# Esyt2 – extended synaptotagmin-2 in Cavia porcellus [XP_023420833.1]

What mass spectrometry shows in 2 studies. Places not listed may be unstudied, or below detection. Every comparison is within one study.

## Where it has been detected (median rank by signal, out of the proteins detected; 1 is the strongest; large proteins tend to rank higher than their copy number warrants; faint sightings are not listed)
sclera  no. 800 of 6100 (1 study)
choroid  no. 930 of 6700 (1 study)
retina  no. 4200 of 6600 (1 study)

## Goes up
aortic constriction plus isoproterenol heart failure vs sham control, in left ventricle free wall of guinea pig hearts: 1.3× (n=4)

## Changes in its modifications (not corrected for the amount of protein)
S545 phosphorylation (XP_023420833.1): aortic constriction plus isoproterenol heart failure vs sham control, in left ventricle free wall of guinea pig hearts: 1.4× lower (n=4)
T524 phosphorylation (XP_023420833.1): aortic constriction plus isoproterenol heart failure vs sham control, in left ventricle free wall of guinea pig hearts: 2.7× lower (n=4)
T524 phosphorylation (XP_023420833.1): SB p38 inhibitor treatment vs no inhibitor, both in aortic constriction plus isoproterenol heart failure, in left ventricle free wall of guinea pig hearts: 2.1× higher (n=4)